Macaca fascicularis VPS18, Vacuolar protein sorting-associated protein 18 homolog

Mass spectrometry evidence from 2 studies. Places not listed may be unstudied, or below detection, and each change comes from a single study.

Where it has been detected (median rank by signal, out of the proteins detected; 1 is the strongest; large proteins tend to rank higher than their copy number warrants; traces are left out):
- spinal cord  #2000 of 5200 (1 study)
- cerebral cortex  #2400 of 5300 (1 study)
- liver  #2200 of 4300 (1 study)